**GC-MS metabolites in lung tissue of control male C57BL/6J mice**

Lungs from young adult male mice given plain water and exposed only to room air were extracted with methanol and analysed by gas chromatography–mass spectrometry. This platform covers sterols, fatty acids, sugar alcohols and small amino compounds that are less suited to liquid chromatography.

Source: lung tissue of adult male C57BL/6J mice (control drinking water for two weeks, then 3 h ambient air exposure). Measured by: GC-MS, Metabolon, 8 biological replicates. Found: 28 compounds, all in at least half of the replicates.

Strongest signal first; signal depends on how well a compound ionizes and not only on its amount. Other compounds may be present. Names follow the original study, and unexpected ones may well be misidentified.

- Cholesterol
- Ethanolamine
- Oleic acid
- DG 16:0_16:0
- Citric acid
- Cysteine
- beta-Alanine
- Ascorbic acid
- GABA
- 2-Aminobutyric acid
- Glucose 1-phosphate
- cis-Vaccenic acid
- Dimethylglycine
- Campesterol
- Sarcosine
- MG 18:0
- scyllo-Inositol
- Putrescine
- 2-Hydroxybutyric acid
- Ribulose 5-phosphate or Xylulose 5-phosphate
- Xylonic acid
- chiro-Inositol
- Sorbitol
- Ribulose
- N-Acetylglucosamine: detected in 4 of 8
- alpha-Tocopherol: detected in 7 of 8
- Xylitol
- Arabitol

Cholesterol ranks first, as expected for a membrane-rich tissue whose surfactant also carries cholesterol. Campesterol is a plant sterol that comes from the chow diet.